== Escherichia coli Large ribosomal subunit protein bL32 (rpmF) ==

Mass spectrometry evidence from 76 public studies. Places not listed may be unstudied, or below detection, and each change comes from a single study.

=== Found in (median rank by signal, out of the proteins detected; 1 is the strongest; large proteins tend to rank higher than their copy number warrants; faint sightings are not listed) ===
cultured cells (Escherichia coli with Escherichia phage hildybeyeler)	no. 140 of 2400 (1 study)
cultured cells (Escherichia coli with Escherichia virus T7)	no. 150 of 2700 (1 study)
biofilm	no. 190 of 2100 (2 studies, 130 to 240)
cultured cells (Escherichia coli with Eggerthella lenta)	no. 150 of 1300 (1 study)
cultured cells	no. 300 of 1700 (60 studies, middle half 160 to 440)
cultured cells (Escherichia coli with Piromyces finnis)	no. 430 of 1600 (1 study)
adhered cells	no. 470 of 1000 (1 study)
SNU-C5 cells (Homo sapiens with Escherichia coli)	no. 6200 of 9100 (1 study)

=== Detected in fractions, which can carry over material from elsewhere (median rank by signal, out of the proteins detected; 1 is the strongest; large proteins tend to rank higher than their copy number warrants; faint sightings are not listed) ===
cultured cells, 50S ribosomal subunits	no. 18 of 560 (1 study)
cultured cells, soluble high molecular weight fraction	no. 48 of 1800 (1 study)
cultured cells, 50S ribosomal particles	no. 73 of 860 (1 study)
cultured cells, ribosomes	no. 57 of 460 (2 studies, 53 to 61)
cultured cells, soluble fraction	no. 160 of 2100 (1 study)
cultured cells, membranes	no. 230 of 1300 (1 study)
cultured cells, insoluble fraction	no. 300 of 2000 (2 studies, 200 to 400)
cultured cells, 40S particles	no. 280 of 1000 (1 study)
cultured cells, OOPS interphase	no. 300 of 1100 (1 study)
cultured cells, membrane vesicles, gradient fraction 10	no. 340 of 1100 (1 study)

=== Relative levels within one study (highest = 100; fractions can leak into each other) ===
fractions of cultured cells: membrane vesicles, gradient fraction 10 100, membrane vesicles, gradient fraction 11 90, membrane vesicles 87, membrane vesicles, gradient fraction 8 79, down to membrane vesicles, gradient fraction 2 27

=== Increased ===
editing-deficient IleRS vs wild-type IleRS, both with clpB deletion and norvaline added, in Escherichia coli K-12 cells: 1.6× (n=4)
norvaline added vs no addition, editing-deficient IleRS with clpB deletion, in Escherichia coli K-12 cells: 1.5× (n=4)
nitroxoline-resistant mutant M1 vs wild type, in Escherichia coli ATCC 25922 grown to early stationary phase in Mueller-Hinton broth: 2.3× (n=4)
nitroxoline-resistant mutant M7 vs wild type, in Escherichia coli ATCC 25922 grown to early stationary phase in Mueller-Hinton broth: 1.8× (n=4)
lyophilized vs flash-frozen cell pellets before bead-beating, in cultured Escherichia coli K-12 MG1655 cells grown in LB broth: 2.6× (n=5)
EPEC-0 infection (2 h) vs uninfected, in human SNU-C5 colorectal cancer cells: 6.5× (n=2)
EPEC-1 TirAA infection (2 h) vs uninfected, in human SNU-C5 colorectal cancer cells: 38× (n=2)

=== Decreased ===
periplasmic hGH production (Hbp signal peptide) vs empty vector, in Escherichia coli W3110 Δrha cells carrying a rhamnose-inducible expression vector, grown in LB: quantified only in empty vector (n=3)
periplasmic hGH production (OmpA signal peptide) vs empty vector, in Escherichia coli W3110 Δrha cells carrying a rhamnose-inducible expression vector, grown in LB: quantified only in empty vector (n=3)
periplasmic hGH production (PhoA signal peptide) vs empty vector, in Escherichia coli W3110 Δrha cells carrying a rhamnose-inducible expression vector, grown in LB: quantified only in empty vector (n=3)
90 min outgrowth vs stationary phase (0 min), in Escherichia coli K-12 cells growing in LB: 4.4× (n=2)
40S particles vs 50S particles, both in rneΔMTS strain, in 40S particles from sucrose gradients of Escherichia coli K-12 cells vs 50S ribosomal particles from sucrose gradients of Escherichia coli K-12 cells: 11× (n=4)
early stationary phase vs exponential phase, in Escherichia coli K-12 DH5α cells grown in M9LB medium: 1.5× (n=3)
early stationary phase vs exponential phase, in OOPS interphase (protein-RNA adducts) from UV-cross-linked Escherichia coli K-12 DH5α cells grown in M9LB medium: 1.3× (n=3)
RNase digestion vs no RNase, in OOPS interphase (protein-RNA adducts) from UV-cross-linked Escherichia coli cells: 2.2× (n=4)
tusA deletion vs wild type, in Escherichia coli BW25113 cells grown anaerobically in LB with nitrate: 71× (n=3)
mnmA deletion vs wild type, in Escherichia coli BW25113 cells grown anaerobically in LB with nitrate: 51× (n=3)
K4M* strain vs K4e parental strain, during mevalonate production, in engineered formatotrophic Escherichia coli K4 strains carrying the mevalonate pathway plasmid: 3.9× (n=4)
evolved K4Me2 vs K4e parental strain, during mevalonate production, in engineered formatotrophic Escherichia coli K4 strains carrying the mevalonate pathway plasmid: quantified only in K4e parent (n=4)
K4M* strain vs K4e parental strain, in engineered formatotrophic Escherichia coli K4 strains: 2.3× (n=3)
evolved K4Me1 vs K4e parental strain, in engineered formatotrophic Escherichia coli K4 strains: 3.1× (n=3)
evolved K4Me2 vs K4e parental strain, in engineered formatotrophic Escherichia coli K4 strains: 2.6× (n=3)
stationary phase (22 h) vs exponential phase (3 h), in Escherichia coli BLR(DE3) cells grown in Luria Bertani broth: 88× (n=5)
tolC ybjP double deletion vs wild type, stationary phase, in Escherichia coli BW25113 cells grown in Mueller Hinton broth, stationary phase: 12× (n=3)
Resc4 expression vs natural metC expression, in soluble fraction of E. coli delta metC cells grown in minimal medium to stationary phase: 1.8× (n=3)

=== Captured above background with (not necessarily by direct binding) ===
RpoB-SPA pull-down vs untagged K12 mock pull-down, in anti-FLAG pull-downs from Escherichia coli K12 lysate with TEV elution: 2× (n=3, technical repeats)
DXPS-ABP 1 adduct pull-down vs biotin control, in pull-downs from Escherichia coli MG1655 lysate with immobilized DXPS-ABP 1 adducts: 11× (n=3, technical repeats)